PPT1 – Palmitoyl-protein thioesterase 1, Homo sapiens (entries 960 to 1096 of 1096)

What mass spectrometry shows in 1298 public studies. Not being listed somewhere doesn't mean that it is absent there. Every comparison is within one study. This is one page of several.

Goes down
  human HT-1080 fibrosarcoma cells | RSL3 vs vehicle (DMSO) | 1.3× (n=3)
  serum-free conditioned medium of human HTB94 chondrosarcoma cells | ADAM15 siRNA knockdown vs non-targeting control siRNA | 1.7× (n=3)
  secretome (conditioned medium) of human Huh-7 cells | 5 uM alpha-amanitin (24 h) vs DMSO control | 1.8× (n=2)
  ileal biopsies from patients with Crohn's disease | ulcer edge vs paired non-involved tissue | 1.7× (n=8)
  H9 human embryonic stem cells differentiating into induced neurons by NGN2 induction | day 1 vs day 0 of neuronal differentiation | 1.3× (n=2)
  H9 human embryonic stem cells differentiating into induced neurons by NGN2 induction | day 2 vs day 0 of neuronal differentiation | 1.3× (n=2)
  H9 human embryonic stem cells differentiating into induced neurons by NGN2 induction | day 6 vs day 0 of neuronal differentiation | 1.6× (n=2)
  H9 human embryonic stem cells differentiating into induced neurons by NGN2 induction | day 8 vs day 0 of neuronal differentiation | 1.9× (n=2); this study has 2 more such comparisons
  human iPSC-derived NGN2-induced glial-free excitatory neurons (igNeurons) differentiated from iPSCs | 9 days of differentiation vs undifferentiated iPSCs | 1.9× (n=3)
  human iPSC-derived NGN2-induced glial-free excitatory neurons (igNeurons) differentiated from iPSCs | day 40 neurons vs undifferentiated iPSCs | 1.8× (n=3)
  human H9 embryonic stem cell-derived induced neurons at day 20 of differentiation | ATG12 knockout vs wild type | 1.4× (n=4)
  human iPSC-derived cardiomyocytes | day 60 vs day 5 of maturation, wild type | 3.6× (n=3)
  human iPSC-derived cardiomyocytes | day 60 vs day 5 of maturation, cTnC D65A mutant | 2× (n=3)
  human iPSC-derived endothelial cells vs human induced pluripotent stem cells | iPSC-derived endothelial cells (day 21) vs undifferentiated iPSCs | 5.5× (n=3)
  human induced pluripotent stem cells differentiated into keratinocytes in culture | passage 0 vs day 17 of differentiation | 2× (n=5)
  macrophages differentiated from human induced pluripotent stem cells | IFNγ plus LPS (48 h) vs untreated | 1.7× (n=3)
  macrophages differentiated from human induced pluripotent stem cells | IFNγ plus LPS vs IL-4 (48 h) | 2.5× (n=3)
  human KOLF2.1J iPSCs differentiated into neurons in culture | day 28 of neuronal differentiation vs undifferentiated iPSCs | 1.5× (n=5)
  human iPSC-derived (KOLF2.1J) neurons differentiated for 21 days | H1N1 (MOI 5, 5 days) vs mock infection | 1.8× (n=3)
  human iPSC-derived (KOLF2.1J) neurons differentiated for 21 days | HSV-1 (MOI 0.1, 5 days) vs mock infection | 2.4× (n=3)
  human iPSC-derived (KOLF2.1J) neurons differentiated for 21 days | HSV-1 (MOI 1, 5 days) vs mock infection | 2× (n=3)
  human iPSC-derived (KOLF2.1J) neurons differentiated for 21 days | HSV-1 (MOI 5, 5 days) vs mock infection | 2.1× (n=3)
  human Ff-I01 iPSCs differentiated into hepatocyte-like cells in 2D culture | day 21 of differentiation vs day 0 iPSCs | 2.5× (n=3)
  human jejunal enteroids derived from adult stem cells | basal-out suspension culture vs Matrigel culture, both in differentiation medium for 6 days | 2.3× (n=4)
  human K029A melanoma cells | chronic BRAF-inhibitor resistant vs parental, both DMSO-treated | 1.3× (n=3)
  human K562 leukemia cells | CDS2 knockout vs control sgRNA | 1.5× (n=4)
  lysosomes isolated by Lyso-IP from human K562 CRISPRi cells (total lysosomal extract) | ATP6V1E1 knockdown vs non-targeting control | 6.1× (n=3)
  liver tissue from patients with hepatocellular carcinoma | hepatocellular carcinoma tumor vs adjacent non-tumor tissue | 1.7× (n=124)
  fresh-frozen tumour tissue from patients with liver or bile duct cancers | hepatocellular carcinoma vs intrahepatic cholangiocarcinoma on normal liver | 1.9× (n=6)
  human LNCaP cells | compound T (48 h) vs DMSO | 3.3× (n=3)
  airway cells laser-microdissected from human lung tissue sections | fibrotic uninvolved airways vs non-fibrotic control airways | 2.1× (n=6)
  airway cells laser-microdissected from human lung tissue sections | fibrotic honeycomb airways vs non-fibrotic control airways | 2.4× (n=6)
  IL-2 expanded human MAIT cells isolated from blood and cultured | stimulation (anti-CD3/CD28, IL-12, IL-18, 18 h) vs IL-2 only | 2.7× (n=4)
  human MCF-7 breast cancer cells | FGF2 (24 h) vs control | 1.7× (n=3)
  human MCF-7 breast cancer cells | FGF4 (24 h) vs control | 1.7× (n=3)
  mitochondria isolated from human MCF-7 cells | ruxolitinib vs untreated, both in hypoxia (1% O2) | 1.8×
  human MDA-MB-231 breast cancer cells | CD44 siRNA knockdown vs control | 1.6× (n=3)
  serum-free culture medium of human MDA-MB-231 breast cancer cells | palbociclib (7 days) vs DMSO | 1.6× (n=3)
  human MDA-MB-231 breast cancer cells vs human MCF-10A breast epithelial cells | MDA-MB-231 triple-negative breast cancer cells vs non-tumorigenic MCF-10A cells | 4× (n=9)
  human MDA-MB-231 triple-negative breast cancer cells | radioresistant vs parental (radiosensitive) | 1.7× (n=3)
  human MDA-MB-435 cells | CPYPP (10 µM, 24 h) vs untreated | 1.6× (n=2)
  human MM.1S multiple myeloma cells | E14 (1 µM, 18 h) vs DMSO | 1.8× (n=4)
  in vitro polarized macrophages derived from blood monocytes of healthy donors | M1 polarization (LPS + IFN-gamma) vs M2 polarization (IL-4 + IL-13) | 1.8× (n=3)
  primary human myotubes differentiated in culture from skeletal muscle myoblasts in serum-free medium | day 10 vs day 1 of differentiation, without IGF1 | 2.8× (n=4)
  neural progenitor cells differentiated from human induced pluripotent stem cells vs human induced pluripotent stem cells | neural progenitor cells vs pluripotent stem cells | 1.6× (n=6)
  pancreatic cells differentiated in vitro from human embryonic stem cell line HUES8 | day 59 duct-like organoids vs day 13 pancreatic progenitors | 2.7× (n=3)
  conditioned medium of human pancreatic stellate cells | crenolanib vs PDGFB | 1.8× (n=3)
  human PC3 prostate cancer cells vs human RWPE-1 benign prostate epithelial cells | PC3 prostate cancer cells vs benign RWPE-1 cells, both in MEM | 2.6× (n=3)
  human PC3 cells | compound T (48 h) vs DMSO | 2.5× (n=3)
  single human PC3 prostate cancer cells | cisplatin-induced drug-resistant cells vs parental | 1.6× (n=72)
  human ReNcell neural stem cells differentiated into neurons | day 8 vs day 0 of neuronal induction, 3D culture | 1.6× (n=2)
  human ReNcell neural stem cells differentiated into neurons | day 18 vs day 0 of neuronal induction, 3D culture | 1.7× (n=2)
  human induced pluripotent stem cell-derived retinal pigment epithelium monolayers | 12 h after enzymatic dissociation vs undissociated monolayer | 1.5× (n=3)
  human induced pluripotent stem cell-derived retinal pigment epithelium monolayers | 48 h after enzymatic dissociation vs undissociated monolayer | 1.9× (n=3)
  right ventricular myocardium of human hearts | HFrEF without right ventricular dysfunction vs non-failing donor hearts | 1.6× (n=10)
  human RPE1 cells arrested in G1 with palbociclib | enlarged cells vs contact-inhibited cells, both in palbociclib for 6 days | 1.6× (n=3)
  human SK-BR-3 breast cancer cells | lapatinib plus human serum vs lapatinib alone | 1.8× (n=2)
  human SKBR3 cells | 10-fold excess cysteine vs complete medium (24 h) | 1.7× (n=3)
  human SK-N-BE2 neuroblastoma cells | VZV infection (30 h) vs uninfected | 1.5× (n=4)
  human SK-N-SH neuroblastoma cells | West Nile virus infection vs mock | 2.1× (n=3)
  sonicate fluid from arthroplasty components removed at revision surgery from people | periprosthetic joint infection vs non-infectious arthroplasty failure | 4.6× (n=24)
  in vitro stimulated primary human T cells | chronic vs acute stimulation at day 8 | 1.6× (n=3)
  formalin-fixed paraffin-embedded testis biopsies from men with azoospermia | hypospermatogenesis vs obstructive azoospermia with normal spermatogenesis | 1.6× (n=9)
  formalin-fixed paraffin-embedded testis biopsies from men with azoospermia | Sertoli cell only syndrome vs obstructive azoospermia with normal spermatogenesis | 2.3× (n=9)
  human THP-1 cells | Semliki Forest virus infection vs mock | 3.1× (n=4)
  culture supernatant of human THP-1 cells | TNF plus cycloheximide (24 h) vs before treatment | 4.3× (n=4)
  PMA-differentiated human THP-1 macrophages | MVA infection (12 h) vs mock-infected (12 h) | 1.6× (n=2)
  PMA-differentiated human THP-1 macrophages | MVA infection with cytosine arabinoside (12 h) vs mock-infected (12 h) | 1.6× (n=2)
  PMA-differentiated human THP-1 macrophages | LPS + IFNγ (48 h) vs PBS control | 2.7× (n=4)
  human THP-1 macrophages | OPE mixture 1:20,000 vs vehicle | 1.3× (n=3)
  small extracellular vesicles from human triple-negative breast cancer cells | chloroquine vs untreated | 1.5× (n=3)
  human U1 promonocytic cells latently infected with HIV-1 | prostratin vs untreated | 1.5× (n=3)
  human U1 promonocytic cells latently infected with HIV-1 | DON vs untreated | 1.4× (n=3)
  human U1 promonocytic cells latently infected with HIV-1 | DON plus prostratin vs untreated | 1.6× (n=3)
  human U-2 OS osteosarcoma cells | CPSF6 knockdown vs non-silencing control, both at 37 °C | 1.7× (n=4)
  human U-2 OS osteosarcoma cells | CPSF6 knockdown vs non-silencing control, both at 32 °C | 1.9× (n=4)
  human U-2 OS osteosarcoma cells | CPSF6 knockdown vs non-silencing control, both at 39 °C | 1.6× (n=4)
  culture supernatant of human U937 cells | TNF plus Smac mimetic plus IDN-6556 (7 h) vs untreated | 3.1× (n=4)
  human umbilical vein endothelial cells (HUVEC) cultured under flow or static conditions | laminar shear stress vs static | 1.6× (n=4)
  human umbilical vein endothelial cells (HUVEC) cultured under flow or static conditions | oscillatory shear stress vs static | 1.6× (n=4)

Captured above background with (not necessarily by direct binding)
  anti-HA pull-downs from human A549 cells constitutively expressing HA-tagged proteins | HA-calnexin pull-down vs HA tag alone, mock-infected | quantified only in CNX mock (n=4)
  anti-HA Lyso-IP from human ARPE19 cells | TMEM192-HA Lyso-IP of wild type cells vs cells without HA tag | 5.1× (n=4)
  human cerebrospinal fluid peptides in the flow-through of mixed-mode anion exchange glycopeptide enrichment | nanoparticle set B enrichment vs no nanoparticles | 4.5× (n=2)
  anti-FLAG pull-downs from human cells expressing FLAG-tagged constructs | RP11-433J24.5 microprotein pull-down vs FLAG control | quantified only in RP11-433J24.5 bait (n=3)
  RNA pull-downs from nuclear extract of human cultured cells | unmodified AMANZI A RNA pull-down vs sense control RNA pull-down | quantified only in AMANZI A unmodified (n=3)
  neutravidin pull-downs of clicked probe-labeled proteins from human epithelial cancer cells | x-alk-TA probe with UV vs without UV | quantified only in x-alk-TA UV (n=4)
  lysosome immunoprecipitates (LysoIP, HA-tagged) from patient-derived glioblastoma stem-like cells vs FLAG-tag control immunoprecipitates from patient-derived glioblastoma stem-like cells | HA lysosome IP vs FLAG control IP, both DMSO-treated | 10× (n=4)
  anti-AGT immunoprecipitates from human HEK293 cells | AGT-Mi-expressing cells vs untransfected cells, anti-AGT pull-down | 3.1× (n=3)
  anti-FLAG pull-downs from human Flp-In T-REx HEK293 cells inducibly expressing V5-FLAG-tagged GCase or empty vector | wild-type GCase pull-down vs empty vector control | 11× (n=2)
  anti-FLAG pull-downs from human Flp-In T-REx HEK293 cells inducibly expressing V5-FLAG-tagged GCase or empty vector | E326K GCase pull-down vs empty vector control | 9.6× (n=2)
  anti-FLAG pull-downs from human Flp-In T-REx HEK293 cells inducibly expressing V5-FLAG-tagged GCase or empty vector | L444P GCase pull-down vs empty vector control | 12× (n=2)
  GlcNAz click-chemistry pull-downs from human HEK293T cells | GlcNAz labeling vs no GlcNAz | 5.5× (n=3)
  anti-GFP pull-downs from human HEK293T cells transiently expressing GFP-fusion proteins | GFP-TRIB2 pull-down vs GFP alone | quantified only in TRIB2 (n=3)
  anti-ALFA pull-downs from human HEK293T CNX knockout cells | ALFA-calnexin pull-down vs empty vector pull-down | quantified only in ALFA-CNX (n=3)
  lysosome immunoprecipitations from human 293T cells expressing tagged TMEM192 | TMEM192-3xHA vs TMEM192-2xFLAG IP, in parental cells | 3500× (n=4)
  lysosome immunoprecipitations from human 293T cells expressing tagged TMEM192 | TMEM192-3xHA vs TMEM192-2xFLAG IP, in TECPR2 mutant cells | quantified only in MUT HA LysoIP (n=4)
  streptavidin pull-downs of cell-surface proximity-labelled human MEL562 melanoma cells | TLR7 probe vs IgG control | 7.2× (n=3)
  streptavidin pull-downs of newly synthesized extracellular matrix proteins from human NCI-H358 lung carcinoma cell tumoroids | Ac4GalNAz-labelled pull-down vs vehicle (DMSO) pull-down | quantified only in tumoroid Ac4GalNAz (n=4)
  anti-HA pull-downs from human SH-SY5Y cells stably expressing HA-FLAG-tagged proteins | HA-FLAG-CCNF pull-down vs HA-FLAG-TBC1D7 pull-down | 11× (n=3)
  streptavidin-enriched proteins from human SJSA-1 cells photo-crosslinked with clickable probes | probe 2 vs Navtemadlin alone without probe | quantified only in Probe 2 (n=4)
  biotin-neutravidin enrichments of photo-crosslinked, clicked proteins from human SJSA-1 osteosarcoma cells | probe PP-2 vs parent compound without probe | quantified only in probe (n=4)
  anti-GFP pull-downs from human THP-1 monocytic cells | hnRNPM-GFP pull-down vs GFP alone | 18× (n=4)

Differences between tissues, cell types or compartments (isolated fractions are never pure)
  Homo sapiens | embryonal carcinoma cells vs foreskin fibroblasts | 5.2× higher (n=3)
  Homo sapiens A549 cells | late vs early endosomes, infected without amphotericin B | 6.7× higher (n=3)
  Homo sapiens | primary adipocytes vs stromal vascular fraction | 5.4× lower (n=7)
  archival FFPE triple-negative breast cancer tissue, laser-microdissected cellular neighborhoods | immune-enriched vs tumor-enriched cellular neighborhood | 3.6× higher (n=4)
  Homo sapiens | CD8+ T cells vs B cells | 1.8× higher (n=4)
  Homo sapiens cultured cells | nucleus vs cytoplasm in mock-infected cells | 15× lower (n=4)
  Homo sapiens | cultured fibroblasts vs cultured keratinocytes | 2.7× lower (n=5)
  Homo sapiens | embryonic stem cells vs foreskin fibroblasts | 6.6× higher (n=3)
  laser-capture microdissected formalin-fixed lung tissue from humans | fibroblastic foci vs IPF alveoli | 1.7× lower (n=12)
  Homo sapiens | foreskin fibroblasts vs HS980 embryonic stem cells | 1.4× lower (n=3)
  Homo sapiens plasma membrane | HBMEC/ciB vs hCMEC/D3 plasma membrane | 1.5× higher (n=3)
  Homo sapiens | immortalized HCMEC/D3 cells vs primary HBMVEC | 1.8× lower (n=3)
  Homo sapiens | HCT116 vs HCT15 cells, both with BSA vehicle | 1.7× lower (n=6)
  Homo sapiens HEK293F cells | nuclear fraction vs cytoplasmic fraction | quantified only in cytoplasm input (n=4)
  human HEK293T cells expressing cleavable epitope-tagged REEP5 | microsomes vs cell lysate | 1.8× higher (n=3)
  human HEK293T cells expressing cleavable epitope-tagged SEC61b | microsomes vs cell lysate | 1.5× higher (n=3)
  Homo sapiens | HepG2 cells vs PH5CH hepatocytes | 2.1× higher (n=3)
  Homo sapiens | HUVECs vs iPSCs | 4.1× lower (n=3)
  Homo sapiens | hiPS cells vs HEK293 cells, both carrying inducible KRAB-dCas9 | 2.1× higher (n=3)
  Homo sapiens iPSC-derived cortical neurons | neurites vs somata, wild-type ZNF804A | 1.5× lower (n=5)
  Homo sapiens | KURAMOCHI vs NIHOVCAR3 cells | 1.6× lower (n=6)
  Homo sapiens | KURAMOCHI vs CAOV3 cells | 3.9× lower (n=6)
  human heart tissue biopsies from patients undergoing mitral valve surgery | left atrium vs left ventricle | 2.3× lower (n=3)
  Homo sapiens | liver sinusoidal endothelial cells vs hepatocytes | 2× lower (n=3)
  laser-microdissected formalin-fixed paraffin-embedded lung sections from people with idiopathic pulmonary fibrosis | blood vessels vs alveoli | 4.3× higher (n=3)
  extracellular vesicles from human MDA-MB-231 breast cancer cells | MoVes vs small EVs | 3.8× higher (n=3)
  human neural stem cells | nucleus vs whole cell input | 2.9× lower (n=4)
  human neural stem cells | nucleus vs cytosol | 3.5× lower (n=4)
  Homo sapiens | ductal organoids vs exocrine tissue | 4.6× lower (n=2)
  Homo sapiens | PC3 vs 22RV1 cells, both vehicle controls in full medium | 2.8× lower (n=2)
  Homo sapiens | RKO cells vs iPSCs | 1.8× lower (n=3)
  Homo sapiens | SCC-25 cells vs HSC-6 cells | 1.6× lower (n=3)
  Homo sapiens skeletal muscle | type II vs type I fibers, before training | 1.6× higher (n=12)
  Homo sapiens | fibroblast-like synoviocytes vs mesenchymal stromal cells | 1.8× higher (n=5)

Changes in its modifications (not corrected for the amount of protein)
  K104 GlyGly(K) remnant of ubiquitin and ISG15 conjugation (P50897): lipid droplets isolated from oleic acid-treated, Mycobacterium tuberculosis-infected human THP-1 macrophages | ISG15 knockdown vs control | quantified only in ISG15 knockdown (n=3)